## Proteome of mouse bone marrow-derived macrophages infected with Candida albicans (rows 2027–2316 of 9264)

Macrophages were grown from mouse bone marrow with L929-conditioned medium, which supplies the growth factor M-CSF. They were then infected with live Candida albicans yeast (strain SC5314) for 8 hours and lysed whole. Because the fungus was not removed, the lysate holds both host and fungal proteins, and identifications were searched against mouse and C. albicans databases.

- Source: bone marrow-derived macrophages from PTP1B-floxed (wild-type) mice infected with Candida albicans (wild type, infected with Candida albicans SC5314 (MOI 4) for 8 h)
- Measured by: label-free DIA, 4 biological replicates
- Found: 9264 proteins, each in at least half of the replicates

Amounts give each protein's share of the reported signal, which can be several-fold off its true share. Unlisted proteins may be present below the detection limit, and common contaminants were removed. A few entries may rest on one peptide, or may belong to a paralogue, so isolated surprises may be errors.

| gene name | description | organism | amount (ppm) |
| --- | --- | --- | --- |
| Rbpj | Recombining binding protein suppressor of hairless | Mus musculus | 52 |
| GCN1 | Gcn1p | Candida albicans | 52 |
| CSP37 | Csp37p | Candida albicans | 52 |
| CIP1 | Cip1p | Candida albicans | 52 |
| Dok2 | Docking protein 2 | Mus musculus | 52 |
| YTM1 | Ribosome biogenesis protein YTM1 | Candida albicans | 52 |
| Cd2ap | CD2-associated protein | Mus musculus | 52 |
| Lztfl1 | Leucine zipper transcription factor-like protein 1 | Mus musculus | 52 |
| URA9 | Dihydroorotate dehydrogenase (quinone), mitochondrial | Candida albicans | 52 |
| Mtrex | Exosome RNA helicase MTR4 | Mus musculus | 52 |
| Inf2 | Inverted formin-2 | Mus musculus | 52 |
| Dazap1 | DAZ-associated protein 1 | Mus musculus | 52 |
| IDI1 | Isopentenyl-diphosphate delta-isomerase | Candida albicans | 52 |
| orf19.2125 | CipC protein | Candida albicans | 52 |
| Pcyt1a | Choline-phosphate cytidylyltransferase A | Mus musculus | 52 |
| TPS2 | Trehalose-phosphatase | Candida albicans | 52 |
| PMT2 | Dolichyl-phosphate-mannose--protein mannosyltransferase 2 | Candida albicans | 52 |
| Plp2 | Proteolipid protein 2 | Mus musculus | 52 |
| Cops3 | COP9 signalosome complex subunit 3 | Mus musculus | 52 |
| Aimp2 | Aminoacyl tRNA synthase complex-interacting multifunctional protein 2 | Mus musculus | 52 |
| Sash1 | SAM and SH3 domain-containing protein 1 | Mus musculus | 51 |
| PRE8 | Proteasome core particle subunit alpha 2 | Candida albicans | 51 |
| Puf60 | Poly(U)-binding-splicing factor PUF60 | Mus musculus | 51 |
| NUC2 | Nuc2p | Candida albicans | 51 |
| Asap1 | Arf-GAP with SH3 domain, ANK repeat and PH domain-containing protein 1 | Mus musculus | 51 |
| Ptpn23 | Tyrosine-protein phosphatase non-receptor type 23 | Mus musculus | 51 |
| Ndufa10 | NADH dehydrogenase [ubiquinone] 1 alpha subcomplex subunit 10, mitochondrial | Mus musculus | 51 |
| orf19.8149 | tRNA (Cytosine-5-)-methyltransferase | Candida albicans | 51 |
| SEC13 | Protein transport protein SEC13 | Candida albicans | 51 |
| Dync1li2 | Cytoplasmic dynein 1 light intermediate chain 2 | Mus musculus | 51 |
| Mogs | Mannosyl-oligosaccharide glucosidase | Mus musculus | 51 |
| Ddx46 | Probable ATP-dependent RNA helicase DDX46 | Mus musculus | 51 |
| PHO88 | Pho88p | Candida albicans | 51 |
| HSP78 | Heat shock protein 78, mitochondrial | Candida albicans | 51 |
| Ifit2 | Interferon-induced protein with tetratricopeptide repeats 2 | Mus musculus | 51 |
| Snrpa1 | U2 small nuclear ribonucleoprotein A' | Mus musculus | 51 |
| Znfx1 | NFX1-type zinc finger-containing protein 1 | Mus musculus | 51 |
| Sptlc2 | Serine palmitoyltransferase 2 | Mus musculus | 51 |
| Reep5 | Receptor expression-enhancing protein 5 | Mus musculus | 51 |
| Nup98 | Nuclear pore complex protein Nup98-Nup96 | Mus musculus | 51 |
| MDH1-3 | Malate dehydrogenase | Candida albicans | 51 |
| ERG20 | Farnesyl pyrophosphate synthase | Candida albicans | 51 |
| Lims1 | LIM and senescent cell antigen-like-containing domain protein 1 | Mus musculus | 51 |
| orf19.8300 | Uncharacterized protein | Candida albicans | 50 |
| Mydgf | Myeloid-derived growth factor | Mus musculus | 50 |
| Tomm70 | Mitochondrial import receptor subunit TOM70 | Mus musculus | 50 |
| Zc3hav1 | Zinc finger CCCH-type antiviral protein 1 | Mus musculus | 50 |
| Ppp1r21 | Protein phosphatase 1 regulatory subunit 21 | Mus musculus | 50 |
| Nt5c | 5'(3')-deoxyribonucleotidase, cytosolic type | Mus musculus | 50 |
| Vamp8 | Vesicle-associated membrane protein 8 | Mus musculus | 50 |
| Sec11a | Signal peptidase complex catalytic subunit SEC11A | Mus musculus | 50 |
| Rab5b | Ras-related protein Rab-5B | Mus musculus | 50 |
| Samd9l | Sterile alpha motif domain-containing protein 9-like | Mus musculus | 50 |
| Acod1 | Cis-aconitate decarboxylase | Mus musculus | 50 |
| URA7 | CTP synthase | Candida albicans | 50 |
| PUP2 | Proteasome core particle subunit alpha 5 | Candida albicans | 50 |
| RVB2 | RuvB-like helicase 2 | Candida albicans | 50 |
| Gdi1 | Rab GDP dissociation inhibitor alpha | Mus musculus | 50 |
| URA6 | Uridylate kinase | Candida albicans | 50 |
| Mtss1 | Protein MTSS 1 | Mus musculus | 50 |
| TOM20 | Mitochondrial import receptor subunit TOM20 | Candida albicans | 50 |
| Arl1 | ADP-ribosylation factor-like protein 1 | Mus musculus | 50 |
| PGA4 | 1,3-beta-glucanosyltransferase PGA4 | Candida albicans | 50 |
| Ap3s1 | AP-3 complex subunit sigma-1 | Mus musculus | 50 |
| NPL3 | mRNA-binding protein | Candida albicans | 50 |
| Cbr2 | Carbonyl reductase [NADPH] 2 | Mus musculus | 50 |
| Mical1 | [F-actin]-monooxygenase MICAL1 | Mus musculus | 50 |
| TIF6 | Eukaryotic translation initiation factor 6 | Candida albicans | 50 |
| Ssrp1 | FACT complex subunit SSRP1 | Mus musculus | 50 |
| Nfkb2 | Nuclear factor NF-kappa-B p100 subunit | Mus musculus | 50 |
| NCP1 | NADPH--cytochrome P450 reductase | Candida albicans | 49 |
| Drg2 | Developmentally-regulated GTP-binding protein 2 | Mus musculus | 49 |
| orf19.7297 | Putative cystathionine beta-lyase | Candida albicans | 49 |
| Fxr1 | RNA-binding protein FXR1 | Mus musculus | 49 |
| Gmpr2 | GMP reductase 2 | Mus musculus | 49 |
| Ndufs3 | NADH dehydrogenase [ubiquinone] iron-sulfur protein 3, mitochondrial | Mus musculus | 49 |
| Snx27 | Sorting nexin-27 | Mus musculus | 49 |
| Snrnp70 | U1 small nuclear ribonucleoprotein 70 kDa | Mus musculus | 49 |
| Emd | Emerin | Mus musculus | 49 |
| CAR1 | Arginase | Candida albicans | 49 |
| Sbds | Ribosome maturation protein SBDS | Mus musculus | 49 |
| Acap2 | Arf-GAP with coiled-coil, ANK repeat and PH domain-containing protein 2 | Mus musculus | 49 |
| orf19.7307 | NADH-cytochrome b5 reductase | Candida albicans | 49 |
| Uba7 | Ubiquitin-like modifier-activating enzyme 7 | Mus musculus | 49 |
| Myg1 | MYG1 exonuclease | Mus musculus | 49 |
| PMT1 | Dolichyl-phosphate-mannose--protein mannosyltransferase 1 | Candida albicans | 49 |
| Gspt2 | Eukaryotic peptide chain release factor GTP-binding subunit ERF3B | Mus musculus | 49 |
| Rbm39 | RNA-binding protein 39 | Mus musculus | 49 |
| Rsl1d1 | Ribosomal L1 domain-containing protein 1 | Mus musculus | 49 |
| Faf2 | FAS-associated factor 2 | Mus musculus | 49 |
| Ifit1 | Antiviral innate immune response effector IFIT1 | Mus musculus | 49 |
| Apoe | Apolipoprotein E | Mus musculus | 49 |
| Rras | Ras-related protein R-Ras | Mus musculus | 49 |
| P4ha1 | Prolyl 4-hydroxylase subunit alpha-1 | Mus musculus | 49 |
| Gpx4 | Phospholipid hydroperoxide glutathione peroxidase GPX4 | Mus musculus | 49 |
| Smc2 | Structural maintenance of chromosomes protein 2 | Mus musculus | 49 |
| MRP7 | 54S ribosomal protein L2, mitochondrial | Candida albicans | 49 |
| Flot2 | Flotillin-2 | Mus musculus | 49 |
| SGT2 | Sgt2p | Candida albicans | 49 |
| Rdh11 | Retinol dehydrogenase 11 | Mus musculus | 48 |
| Sec23ip | SEC23-interacting protein | Mus musculus | 48 |
| Git2 | ARF GTPase-activating protein GIT2 | Mus musculus | 48 |
| Pccb | Propionyl-CoA carboxylase beta chain, mitochondrial | Mus musculus | 48 |
| H1-0 | Histone H1.0 | Mus musculus | 48 |
| SOL3 | 6-phosphogluconolactonase-like protein | Candida albicans | 48 |
| orf19.13110 | D-arabinose 1-dehydrogenase (NAD(P)(+)) | Candida albicans | 48 |
| Samm50 | Sorting and assembly machinery component 50 homolog | Mus musculus | 48 |
| Rbbp7 | Histone-binding protein RBBP7 | Mus musculus | 48 |
| Vps26b | Vacuolar protein sorting-associated protein 26B | Mus musculus | 48 |
| Psmb10 | Proteasome subunit beta type-10 | Mus musculus | 48 |
| Exoc5 | Exocyst complex component 5 | Mus musculus | 48 |
| Lgals9 | Galectin-9 | Mus musculus | 48 |
| Agl | F8Glycogen debranching enzyme | Mus musculus | 48 |
| orf19.9889 | Tricalbin | Candida albicans | 48 |
| orf19.11759 | JAB1/MPN/MOV34 metalloenzyme domain-containing protein | Candida albicans | 48 |
| Ndrg1 | Protein NDRG1 | Mus musculus | 48 |
| Eml2 | Echinoderm microtubule-associated protein-like 2 | Mus musculus | 48 |
| Lactb | Serine beta-lactamase-like protein LACTB, mitochondrial | Mus musculus | 48 |
| Dynll1 | Dynein light chain 1, cytoplasmic | Mus musculus | 48 |
| Parvb | Beta-parvin | Mus musculus | 48 |
| Tln2 | Talin-2 | Mus musculus | 48 |
| Ppp1r12a | Protein phosphatase 1 regulatory subunit 12A | Mus musculus | 48 |
| SPF1 | Ion-transporting P-type ATPase | Candida albicans | 48 |
| Cops5 | COP9 signalosome complex subunit 5 | Mus musculus | 48 |
| Cc2d1b | Coiled-coil and C2 domain-containing protein 1B | Mus musculus | 48 |
| ILV3 | dihydroxy-acid dehydratase | Candida albicans | 48 |
| RPN6 | Proteasome regulatory particle lid subunit | Candida albicans | 48 |
| Sash3 | SAM and SH3 domain-containing protein 3 | Mus musculus | 48 |
| orf19.11640 | Translation machinery-associated protein 22 | Candida albicans | 48 |
| Cyc1 | Cytochrome c1, heme protein, mitochondrial | Mus musculus | 48 |
| Strn | Striatin | Mus musculus | 48 |
| Ankrd46 | Ankyrin repeat domain-containing protein 46 | Mus musculus | 47 |
| HIS7 | Imidazole glycerol phosphate synthase hisHF | Candida albicans | 47 |
| Ppp5c | Serine/threonine-protein phosphatase 5 | Mus musculus | 47 |
| orf19.7990 | Prohibitin | Candida albicans | 47 |
| orf19.13065 | Antisense-enhancing sequence 1 | Candida albicans | 47 |
| LMO1 | Lmo1p | Candida albicans | 47 |
| orf19.11165 | Karyopherin beta | Candida albicans | 47 |
| Glo1 | Lactoylglutathione lyase | Mus musculus | 47 |
| orf19.6160 | Eisosome protein 1 | Candida albicans | 47 |
| Themis2 | Protein THEMIS2 | Mus musculus | 47 |
| Hibadh | 3-hydroxyisobutyrate dehydrogenase, mitochondrial | Mus musculus | 47 |
| Cdc5l | Cell division cycle 5-like protein | Mus musculus | 47 |
| orf19.8722 | Phytanoyl-CoA dioxygenase | Candida albicans | 47 |
| CYB5 | Cyb5p | Candida albicans | 47 |
| Arhgap18 | Rho GTPase-activating protein 18 | Mus musculus | 47 |
| Stat2 | Signal transducer and activator of transcription 2 | Mus musculus | 47 |
| Klc1 | Kinesin light chain 1 | Mus musculus | 47 |
| Arfgap2 | ADP-ribosylation factor GTPase-activating protein 2 | Mus musculus | 47 |
| Srprb | Signal recognition particle receptor subunit beta | Mus musculus | 47 |
| Eif3k | Eukaryotic translation initiation factor 3 subunit K | Mus musculus | 47 |
| Denr | Density-regulated protein | Mus musculus | 47 |
| Apmap | Adipocyte plasma membrane-associated protein | Mus musculus | 47 |
| HMO1 | Transcriptional regulator HMO1 | Candida albicans | 47 |
| F13a1 | Coagulation factor XIII A chain | Mus musculus | 47 |
| Smu1 | WD40 repeat-containing protein SMU1 | Mus musculus | 47 |
| Vav3 | Guanine nucleotide exchange factor VAV3 | Mus musculus | 47 |
| Myadm | Myeloid-associated differentiation marker | Mus musculus | 47 |
| RIB4 | 6,7-dimethyl-8-ribityllumazine synthase | Candida albicans | 47 |
| Nptn | Neuroplastin | Mus musculus | 47 |
| Metap2 | Methionine aminopeptidase 2 | Mus musculus | 47 |
| Itgb5 | Integrin beta-5 | Mus musculus | 47 |
| Cyth4 | Cytohesin-4 | Mus musculus | 47 |
| Mob1b | MOB kinase activator 1B | Mus musculus | 47 |
| Appl2 | DCC-interacting protein 13-beta | Mus musculus | 47 |
| RPL40B | Large ribosomal subunit protein eL40 | Candida albicans | 47 |
| Scamp2 | Secretory carrier-associated membrane protein 2 | Mus musculus | 47 |
| Bpnt1 | 3'(2'),5'-bisphosphate nucleotidase 1 | Mus musculus | 47 |
| Nek7 | Serine/threonine-protein kinase Nek7 | Mus musculus | 46 |
| Gga1 | ADP-ribosylation factor-binding protein GGA1 | Mus musculus | 46 |
| Gpd1l | Glycerol-3-phosphate dehydrogenase 1-like protein | Mus musculus | 46 |
| Ubqln1 | Ubiquilin-1 | Mus musculus | 46 |
| Acp2 | Lysosomal acid phosphatase | Mus musculus | 46 |
| Idi1 | Isopentenyl-diphosphate Delta-isomerase 1 | Mus musculus | 46 |
| Jpt1 | Jupiter microtubule associated homolog 1 | Mus musculus | 46 |
| Ptpn11 | Tyrosine-protein phosphatase non-receptor type 11 | Mus musculus | 46 |
| Exoc2 | Exocyst complex component 2 | Mus musculus | 46 |
| Arhgap9 | Q8Rho GTPase activating protein 9 | Mus musculus | 46 |
| Dcxr | L-xylulose reductase | Mus musculus | 46 |
| Sec63 | Translocation protein SEC63 homolog | Mus musculus | 46 |
| Abcf2 | ATP-binding cassette sub-family F member 2 | Mus musculus | 46 |
| PIN3 | Pin3p | Candida albicans | 46 |
| Ppp6r1 | Serine/threonine-protein phosphatase 6 regulatory subunit 1 | Mus musculus | 46 |
| PRE5 | Proteasome core particle subunit alpha 6 | Candida albicans | 46 |
| Tmem14c | Transmembrane protein 14C | Mus musculus | 46 |
| IFD6 | Ifd6p | Candida albicans | 46 |
| Nucb2 | Nucleobindin-2 | Mus musculus | 46 |
| Parp9 | Protein mono-ADP-ribosyltransferase PARP9 | Mus musculus | 46 |
| Cpt1a | Carnitine O-palmitoyltransferase 1, liver isoform | Mus musculus | 46 |
| Dhfr | Dihydrofolate reductase | Mus musculus | 46 |
| Rftn1 | Raftlin | Mus musculus | 46 |
| Scarb2 | Lysosome membrane protein 2 | Mus musculus | 46 |
| Specc1 | Cytospin-B | Mus musculus | 46 |
| Osbp | Oxysterol-binding protein 1 | Mus musculus | 46 |
| SEC18 | Vesicular-fusion protein SEC18 | Candida albicans | 45 |
| orf19.12103 | Oxidoreductase | Candida albicans | 45 |
| Syngr1 | Synaptogyrin-1 | Mus musculus | 45 |
| Ak3 | GTP:AMP phosphotransferase AK3, mitochondrial | Mus musculus | 45 |
| DAK2 | Dihydroxyacetone kinase | Candida albicans | 45 |
| PPH21 | Serine/threonine-protein phosphatase | Candida albicans | 45 |
| Adrm1 | Proteasomal ubiquitin receptor ADRM1 | Mus musculus | 45 |
| Ddx42 | ATP-dependent RNA helicase DDX42 | Mus musculus | 45 |
| Galnt2 | Polypeptide N-acetylgalactosaminyltransferase 2 | Mus musculus | 45 |
| APR1 | Proteinase A | Candida albicans | 45 |
| orf19.4947 | DUF4149 domain-containing protein | Candida albicans | 45 |
| AGM1 | Phosphoacetylglucosamine mutase | Candida albicans | 45 |
| Sms | Spermine synthase | Mus musculus | 45 |
| Lamtor3 | Ragulator complex protein LAMTOR3 | Mus musculus | 45 |
| GCY1 | Glycerol 2-dehydrogenase (NADP(+)) | Candida albicans | 45 |
| Wdfy3 | WD repeat and FYVE domain-containing protein 3 | Mus musculus | 45 |
| Peak1 | Inactive tyrosine-protein kinase PEAK1 | Mus musculus | 45 |
| Dera | Deoxyribose-phosphate aldolase | Mus musculus | 45 |
| Nedd8 | Ubiquitin-like protein NEDD8 | Mus musculus | 45 |
| MEF1 | Elongation factor G, mitochondrial | Candida albicans | 45 |
| Tcea1 | Transcription elongation factor A protein 1 | Mus musculus | 45 |
| TIF4631 | Translation initiation factor eIF4G | Candida albicans | 45 |
| Actl6a | Actin-like protein 6A | Mus musculus | 45 |
| Clip2 | CAP-Gly domain-containing linker protein 2 | Mus musculus | 45 |
| Gas7 | Growth arrest-specific protein 7 | Mus musculus | 45 |
| PST1 | NAD(P)H quinone oxidoreductase PST1 | Candida albicans | 45 |
| Osbpl11 | Oxysterol-binding protein-related protein 11 | Mus musculus | 45 |
| orf19.9797 | DUF1682-domain-containing protein | Candida albicans | 45 |
| Slc35f6 | Solute carrier family 35 member F6 | Mus musculus | 45 |
| Snx17 | Sorting nexin-17 | Mus musculus | 45 |
| Manba | Beta-mannosidase | Mus musculus | 45 |
| Alg5 | Dolichyl-phosphate beta-glucosyltransferase | Mus musculus | 45 |
| Tollip | Toll-interacting protein | Mus musculus | 44 |
| Steap3 | Metalloreductase STEAP3 | Mus musculus | 44 |
| Ccdc186 | Coiled-coil domain-containing protein 186 | Mus musculus | 44 |
| Mndal | Myeloid cell nuclear differentiation antigen-like protein | Mus musculus | 44 |
| Appl1 | DCC-interacting protein 13-alpha | Mus musculus | 44 |
| B2m | Beta-2-microglobulin | Mus musculus | 44 |
| Psmd9 | 26S proteasome non-ATPase regulatory subunit 9 | Mus musculus | 44 |
| SSD1 | Virulence protein SSD1 | Candida albicans | 44 |
| Isg15 | Ubiquitin-like protein ISG15 | Mus musculus | 44 |
| Snrpe | Small nuclear ribonucleoprotein E | Mus musculus | 44 |
| HPT1 | Hypoxanthine phosphoribosyltransferase | Candida albicans | 44 |
| Ripk3 | Receptor-interacting serine/threonine-protein kinase 3 | Mus musculus | 44 |
| Wdr26 | WD repeat-containing protein 26 | Mus musculus | 44 |
| PRE6 | Proteasome core particle subunit alpha 4 | Candida albicans | 44 |
| COX8 | Cytochrome c oxidase subunit 8, mitochondrial | Candida albicans | 44 |
| Exoc1 | Exocyst complex component 1 | Mus musculus | 44 |
| TOM22 | Tom22p | Candida albicans | 44 |
| TRP2 | anthranilate synthase | Candida albicans | 44 |
| Tnfaip2 | Tumor necrosis factor alpha-induced protein 2 | Mus musculus | 44 |
| Rabggta | Geranylgeranyl transferase type-2 subunit alpha | Mus musculus | 44 |
| Hook3 | Protein Hook homolog 3 | Mus musculus | 44 |
| Htatip2 | Protein HTATIP2 | Mus musculus | 44 |
| AIP2 | D-lactate dehydrogenase | Candida albicans | 44 |
| Nipsnap3b | Protein NipSnap homolog 3B | Mus musculus | 44 |
| Arfgef1 | Brefeldin A-inhibited guanine nucleotide-exchange protein 1 | Mus musculus | 44 |
| Arfip1 | Arfaptin-1 | Mus musculus | 44 |
| HCR1 | Eukaryotic translation initiation factor 3 subunit J | Candida albicans | 44 |
| Acad9 | Complex I assembly factor ACAD9, mitochondrial | Mus musculus | 44 |
| Wdr11 | WD repeat-containing protein 11 | Mus musculus | 44 |
| Ctbp1 | C-terminal-binding protein 1 | Mus musculus | 44 |
| Cul5 | Cullin-5 | Mus musculus | 44 |
| Eif2s3x | Eukaryotic translation initiation factor 2 subunit 3, X-linked | Mus musculus | 44 |
| PRE7 | Proteasome core particle subunit beta 6 | Candida albicans | 44 |
| Polr2a | DNA-directed RNA polymerase II subunit RPB1 | Mus musculus | 44 |
| Cmtm3 | CKLF-like MARVEL transmembrane domain-containing protein 3 | Mus musculus | 44 |
| Usp8 | Ubiquitin carboxyl-terminal hydrolase 8 | Mus musculus | 43 |
| Ly9 | T-lymphocyte surface antigen Ly-9 | Mus musculus | 43 |
| CLC1 | Clathrin light chain | Candida albicans | 43 |
| Eloc | Elongin-C | Mus musculus | 43 |
| Magoh | Protein mago nashi homolog | Mus musculus | 43 |
| C4b | Complement C4-B | Mus musculus | 43 |
| Decr1 | 2,4-dienoyl-CoA reductase [(3E)-enoyl-CoA-producing], mitochondrial | Mus musculus | 43 |
| Usp25 | Ubiquitin carboxyl-terminal hydrolase 25 | Mus musculus | 43 |
| Cyb5r1 | NADH-cytochrome b5 reductase 1 | Mus musculus | 43 |
| PHR2 | pH-responsive protein 2 | Candida albicans | 43 |
| Sypl1 | Synaptophysin-like protein 1 | Mus musculus | 43 |
| LKH1 | Leucine aminopeptidase 2 | Candida albicans | 43 |
| Heatr5a | HEAT repeat-containing protein 5A | Mus musculus | 43 |
| NAP1 | Nucleosome assembly protein 1 | Candida albicans | 43 |
| Cert1 | Ceramide transfer protein | Mus musculus | 43 |
| Stk4 | Serine/threonine-protein kinase 4 | Mus musculus | 43 |
| Pla2g4a | Cytosolic phospholipase A2 | Mus musculus | 43 |
| Tnfaip8l2 | Tumor necrosis factor alpha-induced protein 8-like protein 2 | Mus musculus | 43 |
| Dip2b | Disco-interacting protein 2 homolog B | Mus musculus | 43 |
| Selenbp1 | Methanethiol oxidase | Mus musculus | 43 |
| LYS21 | homocitrate synthase | Candida albicans | 43 |
| Lactb2 | Endoribonuclease LACTB2 | Mus musculus | 43 |
| MLC1 | Mlc1p | Candida albicans | 43 |
| SUI3 | Translation initiation factor eIF2 subunit beta | Candida albicans | 43 |
| Ythdf3 | YTH domain-containing family protein 3 | Mus musculus | 43 |
| Ptpre | Receptor-type tyrosine-protein phosphatase epsilon | Mus musculus | 43 |
| Rab9a | Ras-related protein Rab-9A | Mus musculus | 43 |
| Bin2 | Bridging integrator 2 | Mus musculus | 43 |
| Cyp20a1 | Cytochrome P450 20A1 | Mus musculus | 43 |